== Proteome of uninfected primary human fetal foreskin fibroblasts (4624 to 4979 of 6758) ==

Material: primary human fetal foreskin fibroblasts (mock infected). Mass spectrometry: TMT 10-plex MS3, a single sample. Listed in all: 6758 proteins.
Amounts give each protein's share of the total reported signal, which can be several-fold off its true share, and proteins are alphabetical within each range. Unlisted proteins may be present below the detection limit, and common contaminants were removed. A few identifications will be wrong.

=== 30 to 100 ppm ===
AKAP1 (A-kinase anchor protein 1, mitochondrial)
ARB2A (Cotranscriptional regulator ARB2A)
ARFRP1 (ADP-ribosylation factor-related protein 1)
ARHGEF18 (Rho guanine nucleotide exchange factor 18)
ARL14EP (ARL14 effector protein)
ASPSCR1 (Tether containing UBX domain for GLUT4)
ATF2 (Cyclic AMP-dependent transcription factor ATF-2)
ATF7IP (Activating transcription factor 7-interacting protein 1)
ATN1 (Atrophin-1)
BCAR1 (Breast cancer anti-estrogen resistance protein 1)
C9orf40 (Uncharacterized protein C9orf40)
CABIN1 (Calcineurin-binding protein cabin-1)
CACUL1 (CDK2-associated and cullin domain-containing protein 1)
CARD19 (Caspase recruitment domain-containing protein 19)
CAVIN2 (Caveolae-associated protein 2)
CDC42EP1 (Cdc42 effector protein 1)
CDK7 (Cyclin-dependent kinase 7)
CDR2L (Cerebellar degeneration-related protein 2-like)
CENPC (Centromere protein C)
CHML (Rab proteins geranylgeranyltransferase component A 2)
DAXX (Death domain-associated protein 6)
DDX28 (Probable ATP-dependent RNA helicase DDX28)
DHFR2 (Dihydrofolate reductase 2, mitochondrial)
DNAH5 (Dynein axonemal heavy chain 5)
DTL (Denticleless protein homolog)
DVL2 (Segment polarity protein dishevelled homolog DVL-2)
ELP3 (Elongator complex protein 3)
ENSA (Alpha-endosulfine)
FAM120C (Constitutive coactivator of PPAR-gamma-like protein 2)
FNBP1 (Formin-binding protein 1)
FUNDC2 (FUN14 domain-containing protein 2)
GABPB2 (GA-binding protein subunit beta-2)
GCAT (2-amino-3-ketobutyrate coenzyme A ligase, mitochondrial)
GFPT2 (Glutamine--fructose-6-phosphate aminotransferase [isomerizing] 2)
GLTP (Glycolipid transfer protein)
GPS2 (G protein pathway suppressor 2)
GRK2 (Beta-adrenergic receptor kinase 1)
GSTM4 (Glutathione S-transferase Mu 4)
GSTT2 (Glutathione S-transferase theta-2)
HACL1 (2-hydroxyacyl-CoA lyase 1)
HSBP1 (Heat shock factor-binding protein 1)
ICMT (Protein-S-isoprenylcysteine O-methyltransferase)
IFFO1 (Non-homologous end joining factor IFFO1)
INO80 (Chromatin-remodeling ATPase INO80)
INTS14 (Integrator complex subunit 14)
IRGQ (Immunity-related GTPase family Q protein)
ISG15 (Ubiquitin-like protein ISG15)
ITM2B (Integral membrane protein 2B)
JUNB (Transcription factor JunB)
KIF13B (Kinesin-like protein KIF13B)
KLHL7 (Kelch-like protein 7)
MAGT1 (Dolichyl-diphosphooligosaccharide--protein glycosyltransferase subunit MAGT1)
MAP2K7 (Dual specificity mitogen-activated protein kinase kinase 7)
MAPK8IP3 (C-Jun-amino-terminal kinase-interacting protein 3)
MATK (Megakaryocyte-associated tyrosine-protein kinase)
MIX23 (Protein MIX23)
MMTAG2 (Multiple myeloma tumor-associated protein 2)
MRPL18 (Large ribosomal subunit protein uL18m)
MRPL32 (Large ribosomal subunit protein bL32m)
MRPL50 (Large ribosomal subunit protein mL50)
MT1E (Metallothionein-1E)
NAB1 (NGFI-A-binding protein 1)
NADK2 (NAD kinase 2, mitochondrial)
NFAT5 (Nuclear factor of activated T-cells 5)
NLE1 (Notchless protein homolog 1)
NMI (N-myc-interactor)
NMNAT1 (Nicotinamide/nicotinic acid mononucleotide adenylyltransferase 1)
ORC2 (Origin recognition complex subunit 2)
ORC3 (Origin recognition complex subunit 3)
OSGEPL1 (tRNA N6-adenosine threonylcarbamoyltransferase, mitochondrial)
PAK4 (Serine/threonine-protein kinase PAK 4)
PDSS2 (All trans-polyprenyl-diphosphate synthase PDSS2)
PI4KB (Phosphatidylinositol 4-kinase beta)
PIAS1 (E3 SUMO-protein ligase PIAS1)
PIBF1 (Progesterone-induced-blocking factor 1)
PPM1B (Protein phosphatase 1B)
PPP1R9A (Neurabin-1)
PRXL2A (Peroxiredoxin-like 2A)
PTER (N-acetyltaurine hydrolase)
QTRT2 (Queuine tRNA-ribosyltransferase accessory subunit 2)
RBM45 (RNA-binding protein 45)
RGS3 (Regulator of G-protein signaling 3)
RNGTT (mRNA-capping enzyme)
RPS27A (Ubiquitin-ribosomal protein eS31 fusion protein)
RTN2 (Reticulon-2)
RTN4IP1 (NAD(P)H oxidoreductase RTN4IP1, mitochondrial)
SAP30BP (SAP30-binding protein)
SHROOM3 (Protein Shroom3)
SLC39A14 (Metal cation symporter ZIP14)
SMYD5 (Protein-lysine N-trimethyltransferase SMYD5)
SNAP29 (Synaptosomal-associated protein 29)
SP3 (Transcription factor Sp3)
SRPX2 (Sushi repeat-containing protein SRPX2)
SSU72 (RNA polymerase II subunit A C-terminal domain phosphatase SSU72)
TACC3 (Transforming acidic coiled-coil-containing protein 3)
TBC1D2 (TBC1 domain family member 2A)
TENT4B (Terminal nucleotidyltransferase 4B)
THOC6 (THO complex subunit 6)
TIMM22 (Mitochondrial import inner membrane translocase subunit Tim22)
TMEM120A (Transmembrane protein 120A)
TPRKB (EKC/KEOPS complex subunit TPRKB)
TRAF3 (TNF receptor-associated factor 3)
TRNAU1AP (tRNA selenocysteine 1-associated protein 1)
TUBGCP4 (Gamma-tubulin complex component 4)
UBE2F (NEDD8-conjugating enzyme UBE2F)
UBQLN2 (Ubiquilin-2)
UBTD2 (Ubiquitin domain-containing protein 2)
UPF3B (Regulator of nonsense transcripts 3B)
UROD (Uroporphyrinogen decarboxylase)
WARS2 (Tryptophan--tRNA ligase, mitochondrial)
XPR1 (Solute carrier family 53 member 1)
ZNF687 (Zinc finger protein 687)

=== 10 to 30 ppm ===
ACVR1B (Activin receptor type-1B)
ADAM19 (Disintegrin and metalloproteinase domain-containing protein 19)
AFG2B (ATPase family gene 2 protein homolog B)
ALDH5A1 (Succinate-semialdehyde dehydrogenase, mitochondrial)
ALKBH5 (RNA demethylase ALKBH5)
AMOTL1 (Angiomotin-like protein 1)
ARL6 (ADP-ribosylation factor-like protein 6)
ARMH3 (Armadillo-like helical domain-containing protein 3)
ASF1A (Histone chaperone ASF1A)
ATE1 (Arginyl-tRNA--protein transferase 1)
ATG2B (Autophagy-related protein 2 homolog B)
ATG9A (Autophagy-related protein 9A)
ATRAID (All-trans retinoic acid-induced differentiation factor)
B4GALT1 (Beta-1,4-galactosyltransferase 1)
BCAM (Basal cell adhesion molecule)
BCL9L (B-cell CLL/lymphoma 9-like protein)
BICD1 (Protein bicaudal D homolog 1)
BOD1 (Biorientation of chromosomes in cell division protein 1)
BOLA3 (BolA-like protein 3)
C18orf21 (UPF0711 protein C18orf21)
CAMK1 (Calcium/calmodulin-dependent protein kinase type 1)
CARHSP1 (Calcium-regulated heat-stable protein 1)
CCDC174 (Coiled-coil domain-containing protein 174)
CCNB1 (G2/mitotic-specific cyclin-B1)
CDK5RAP1 (Mitochondrial tRNA methylthiotransferase CDK5RAP1)
CDK8 (Cyclin-dependent kinase 8)
CDKN2C (Cyclin-dependent kinase 4 inhibitor C)
CEBPZOS (Protein CEBPZOS)
CEP97 (Centrosomal protein of 97 kDa)
CHD5 (Chromodomain-helicase-DNA-binding protein 5)
CHN1 (N-chimaerin)
CIC (Protein capicua homolog)
CLASRP (CLK4-associating serine/arginine rich protein)
CMSS1 (Protein CMSS1)
CMTR2 (Cap-specific mRNA (nucleoside-2'-O-)-methyltransferase 2)
COA6 (Cytochrome c oxidase assembly factor 6 homolog)
COPS7B (COP9 signalosome complex subunit 7b)
COQ8B (Atypical kinase COQ8B, mitochondrial)
CREB1 (Cyclic AMP-responsive element-binding protein 1)
CSNK1E (Casein kinase I isoform epsilon)
CYB5B (Cytochrome b5 type B)
DCHS1 (Protocadherin-16)
DCP1B (mRNA-decapping enzyme 1B)
DDA1 (DET1- and DDB1-associated protein 1)
DDI2 (Protein DDI1 homolog 2)
DIPK2A (Divergent protein kinase domain 2A)
DMAC2L (ATP synthase subunit s, mitochondrial)
DMAP1 (DNA methyltransferase 1-associated protein 1)
DNAJB6 (DnaJ homolog subfamily B member 6)
DOCK9 (Dedicator of cytokinesis protein 9)
DOP1B (Protein DOP1B)
DPY19L1 (Protein C-mannosyl-transferase DPY19L1)
DUS1L (tRNA-dihydrouridine(16/17) synthase [NAD(P)(+)]-like)
EFHD1 (EF-hand domain-containing protein D1)
ENTPD4 (Ectonucleoside triphosphate diphosphohydrolase 4)
ESS2 (Splicing factor ESS-2 homolog)
ETV6 (Transcription factor ETV6)
EXTL3 (Exostosin-like 3)
FAHD2A (Oxaloacetate tautomerase FAHD2A, mitochondrial)
FAM120B (Constitutive coactivator of peroxisome proliferator-activated receptor gamma)
FAR2 (Fatty acyl-CoA reductase 2)
FBXL20 (F-box/LRR-repeat protein 20)
FGFR1OP2 (FGFR1 oncogene partner 2)
FXN (Frataxin, mitochondrial)
GADD45GIP1 (Large ribosomal subunit protein mL64)
GATC (Glutamyl-tRNA(Gln) amidotransferase subunit C, mitochondrial)
GCLC (Glutamate--cysteine ligase catalytic subunit)
GLMN (Glomulin)
GNA12 (Guanine nucleotide-binding protein subunit alpha-12)
GNG2 (Guanine nucleotide-binding protein G(I)/G(S)/G(O) subunit gamma-2)
GOLGA7 (Golgin subfamily A member 7)
GOLT1B (Vesicle transport protein GOT1B)
GORASP1 (Golgi reassembly-stacking protein 1)
GPAT4 (Glycerol-3-phosphate acyltransferase 4)
GPATCH1 (G patch domain-containing protein 1)
GPR176 (G-protein coupled receptor 176)
GPX1 (Glutathione peroxidase 1)
GSDMD (Gasdermin-D)
GSK3B (Glycogen synthase kinase-3 beta)
GTSE1 (G2 and S phase-expressed protein 1)
GZF1 (GDNF-inducible zinc finger protein 1)
HAUS6 (HAUS augmin-like complex subunit 6)
HMCES (Abasic site processing protein HMCES)
HMGN5 (High mobility group nucleosome-binding domain-containing protein 5)
HSCB (Iron-sulfur cluster co-chaperone protein HscB)
HSPB6 (Heat shock protein beta-6)
IFI35 (Interferon-induced 35 kDa protein)
IGSF8 (Immunoglobulin superfamily member 8)
IL1RN (Interleukin-1 receptor antagonist protein)
IRS2 (Insulin receptor substrate 2)
KAT6A (Histone acetyltransferase KAT6A)
KATNAL1 (Katanin p60 ATPase-containing subunit A-like 1)
KATNB1 (Katanin p80 WD40 repeat-containing subunit B1)
KCT2 (Keratinocyte-associated transmembrane protein 2)
KIF18A (Kinesin-like protein KIF18A)
KLC4 (Kinesin light chain 4)
L3MBTL3 (Lethal(3)malignant brain tumor-like protein 3)
LAMA5 (Laminin subunit alpha-5)
LCMT1 (Leucine carboxyl methyltransferase 1)
LEO1 (RNA polymerase-associated protein LEO1)
LRIG1 (Leucine-rich repeats and immunoglobulin-like domains protein 1)
LRP1B (Low-density lipoprotein receptor-related protein 1B)
LSM7 (U6 snRNA-associated Sm-like protein LSm7)
MAN1A1 (Mannosyl-oligosaccharide 1,2-alpha-mannosidase IA)
MARK4 (MAP/microtubule affinity-regulating kinase 4)
MCL1 (Induced myeloid leukemia cell differentiation protein Mcl-1)
MCRIP1 (Mapk-regulated corepressor-interacting protein 1)
MED10 (Mediator of RNA polymerase II transcription subunit 10)
MED28 (Mediator of RNA polymerase II transcription subunit 28)
METTL14 (N(6)-adenosine-methyltransferase non-catalytic subunit METTL14)
MIEN1 (Migration and invasion enhancer 1)
MOCS3 (Adenylyltransferase and sulfurtransferase MOCS3)
MPDU1 (Mannose-P-dolichol utilization defect 1 protein)
MPST (3-mercaptopyruvate sulfurtransferase)
MRI1 (Methylthioribose-1-phosphate isomerase)
MRM1 (rRNA methyltransferase 1, mitochondrial)
MRPL23 (Large ribosomal subunit protein uL23m)
MRPL41 (Large ribosomal subunit protein mL41)
MRPS18C (Small ribosomal subunit protein bS18m)
MRPS33 (Small ribosomal subunit protein mS33)
MSI1 (RNA-binding protein Musashi homolog 1)
MSL1 (Male-specific lethal 1 homolog)
MXRA8 (Matrix remodeling-associated protein 8)
MYO19 (Unconventional myosin-XIX)
NAV2 (Neuron navigator 2)
NCAPG (Condensin complex subunit 3)
NEDD1 (Protein NEDD1)
NFIL3 (Nuclear factor interleukin-3-regulated protein)
NGLY1 (Peptide-N(4)-(N-acetyl-beta-glucosaminyl)asparagine amidase)
NOM1 (Nucleolar MIF4G domain-containing protein 1)
NOS1AP (Carboxyl-terminal PDZ ligand of neuronal nitric oxide synthase protein)
NSL1 (Kinetochore-associated protein NSL1 homolog)
NSMCE1 (Non-structural maintenance of chromosomes element 1 homolog)
ODF2 (Outer dense fiber protein 2)
ORC5 (Origin recognition complex subunit 5)
PARP16 (Protein mono-ADP-ribosyltransferase PARP16)
PARP9 (Protein mono-ADP-ribosyltransferase PARP9)
PBLD (Phenazine biosynthesis-like domain-containing protein)
PHC3 (Polyhomeotic-like protein 3)
PLA2R1 (Secretory phospholipase A2 receptor)
PLPP1 (Phospholipid phosphatase 1)
PRUNE2 (Protein prune homolog 2)
PSMG2 (Proteasome assembly chaperone 2)
PSMG3 (Proteasome assembly chaperone 3)
PTK2B (Protein-tyrosine kinase 2-beta)
PTPRM (Receptor-type tyrosine-protein phosphatase mu)
PTRHD1 (Putative peptidyl-tRNA hydrolase PTRHD1)
RAB30 (Ras-related protein Rab-30)
RAB9A (Ras-related protein Rab-9A)
RABEPK (Rab9 effector protein with kelch motifs)
RABGGTB (Geranylgeranyl transferase type-2 subunit beta)
RAC2 (Ras-related C3 botulinum toxin substrate 2)
RAD1 (Cell cycle checkpoint protein RAD1)
RAI1 (Retinoic acid-induced protein 1)
RALBP1 (RalA-binding protein 1)
RBCK1 (RanBP-type and C3HC4-type zinc finger-containing protein 1)
RC3H1 (Roquin-1)
REEP4 (Receptor expression-enhancing protein 4)
RFC3 (Replication factor C subunit 3)
RGP1 (RAB6A-GEF complex partner protein 2)
RLF (Zinc finger protein Rlf)
RND2 (Rho-related GTP-binding protein RhoN)
RNF113A (E3 ubiquitin-protein ligase RNF113A)
RNF114 (E3 ubiquitin-protein ligase RNF114)
RPP40 (Ribonuclease P protein subunit p40)
RREB1 (Ras-responsive element-binding protein 1)
RTF2 (Replication termination factor 2)
RUNX2 (Runt-related transcription factor 2)
RYBP (RING1 and YY1-binding protein)
SARM1 (NAD(+) hydrolase SARM1)
SCAMP4 (Secretory carrier-associated membrane protein 4)
SEC22A (Vesicle-trafficking protein SEC22a)
SEC61A2 (Protein transport protein Sec61 subunit alpha isoform 2)
SENP1 (Sentrin-specific protease 1)
SERPINB9 (Serpin B9)
SIPA1L3 (Signal-induced proliferation-associated 1-like protein 3)
SIRT1 (NAD-dependent protein deacetylase sirtuin-1)
SLC20A1 (Sodium-dependent phosphate transporter 1)
SLC25A10 (Mitochondrial dicarboxylate carrier)
SLC5A3 (Sodium/myo-inositol cotransporter)
SMAD1 (Mothers against decapentaplegic homolog 1)
SMCR8 (Guanine nucleotide exchange protein SMCR8)
SMG6 (Telomerase-binding protein EST1A)
SNAPIN (SNARE-associated protein Snapin)
SNIP1 (Smad nuclear-interacting protein 1)
SNX30 (Sorting nexin-30)
SORT1 (Sortilin)
SOWAHC (Ankyrin repeat domain-containing protein SOWAHC)
SPG11 (Spatacsin)
SPRYD7 (SPRY domain-containing protein 7)
SSH1 (Protein phosphatase Slingshot homolog 1)
SSH3 (Protein phosphatase Slingshot homolog 3)
ST3GAL1 (CMP-N-acetylneuraminate-beta-galactosamide-alpha-2,3-sialyltransferase 1)
STK35 (Serine/threonine-protein kinase 35)
SUDS3 (Sin3 histone deacetylase corepressor complex component SDS3)
TARS3 (Threonine--tRNA ligase 2, cytoplasmic)
TASOR2 (Protein TASOR 2)
TBCE (Tubulin-specific chaperone E)
TBPL2 (TATA box-binding protein-like 2)
TENT4A (Terminal nucleotidyltransferase 4A)
TFPI2 (Tissue factor pathway inhibitor 2)
TJAP1 (Tight junction-associated protein 1)
TK1 (Thymidine kinase, cytosolic)
TMA7 (Translation machinery-associated protein 7)
TMEM126A (Transmembrane protein 126A)
TNFRSF12A (Tumor necrosis factor receptor superfamily member 12A)
TOB1 (Protein Tob1)
TOE1 (Target of EGR1 protein 1)
TOP3B (DNA topoisomerase 3-beta-1)
TOR3A (Torsin-3A)
TPRN (Taperin)
TRAPPC9 (Trafficking protein particle complex subunit 9)
TRIM38 (E3 ubiquitin-protein ligase TRIM38)
TRIM46 (Tripartite motif-containing protein 46)
TTPAL (Alpha-tocopherol transfer protein-like)
TUBB2A (Tubulin beta-2A chain)
TUSC1 (Tumor suppressor candidate gene 1 protein)
TUSC3 (Dolichyl-diphosphooligosaccharide--protein glycosyltransferase subunit TUSC3)
UBXN7 (UBX domain-containing protein 7)
UNC13B (Protein unc-13 homolog B)
UQCRH (Cytochrome b-c1 complex subunit 6, mitochondrial)
URB1 (Nucleolar pre-ribosomal-associated protein 1)
USP16 (Ubiquitin carboxyl-terminal hydrolase 16)
USP28 (Ubiquitin carboxyl-terminal hydrolase 28)
USP33 (Ubiquitin carboxyl-terminal hydrolase 33)
USP42 (Ubiquitin carboxyl-terminal hydrolase 42)
VAMP1 (Vesicle-associated membrane protein 1)
VAV2 (Guanine nucleotide exchange factor VAV2)
VEZT (Vezatin)
VPS13D (Intermembrane lipid transfer protein VPS13D)
WASF1 (Actin-binding protein WASF1)
WDFY2 (WD repeat and FYVE domain-containing protein 2)
WDR24 (GATOR2 complex protein WDR24)
WDR37 (WD repeat-containing protein 37)
YBEY (Endoribonuclease YbeY)
ZCCHC3 (Zinc finger CCHC domain-containing protein 3)
ZDHHC5 (Palmitoyltransferase ZDHHC5)
ZFHX3 (Zinc finger homeobox protein 3)
ZFYVE9 (Zinc finger FYVE domain-containing protein 9)
ZGPAT (Zinc finger CCCH-type with G patch domain-containing protein)
ZNF217 (Zinc finger protein 217)
ZNF516 (Zinc finger protein 516)
ZNF609 (Zinc finger protein 609)
ZNF618 (Zinc finger protein 618)